Prefoldin subunit 2 (GIM4) in Saccharomyces cerevisiae [P40005]

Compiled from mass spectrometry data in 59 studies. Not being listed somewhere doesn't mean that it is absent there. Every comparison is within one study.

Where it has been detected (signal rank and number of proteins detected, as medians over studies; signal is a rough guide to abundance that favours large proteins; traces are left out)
colonies: #970 of 2500 (1 study)
cultured cells: #1400 of 3500 (57 studies, middle half 980 to 1700)

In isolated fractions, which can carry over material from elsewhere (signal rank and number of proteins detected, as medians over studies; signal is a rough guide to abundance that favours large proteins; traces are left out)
cultured cells, cytosol: #770 of 2600 (1 study)

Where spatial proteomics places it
cytosol: yeast cells

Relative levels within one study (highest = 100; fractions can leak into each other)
fractions of cultured cells: whole 100, crude membranes 30, carbonate-washed membranes 17, ER membranes, Rtn1 immunoisolation 9
fractions of cultured cells: cytosol 100, 3,000 g pellet 26, 1,000 g pellet 26, 12,000 g pellet 22, down to 78,000 g pellet 6

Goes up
Saccharomyces cerevisiae cultures (total lysate) | 42 °C for 30 min vs 25 °C | 6.3x (n=3)
Saccharomyces cerevisiae chemostat cultures at dilution rate 0.2 per hour | nitrogen limitation (C/N 30) vs carbon limitation | 2.5x (n=2)
Saccharomyces cerevisiae chemostat cultures at dilution rate 0.2 per hour | nitrogen limitation (C/N 50) vs carbon limitation | 3.5x (n=2)
Saccharomyces cerevisiae chemostat cultures at dilution rate 0.2 per hour | nitrogen limitation (C/N 115) vs carbon limitation | 4.1x (n=2)
Saccharomyces cerevisiae cells | PAN3 deletion vs wild type | 1.6x (n=4)
clarified lysate of Saccharomyces cerevisiae BY4742 cells from log-phase culture | desiccated and rehydrated soluble fraction vs total lysate | 2x (n=3)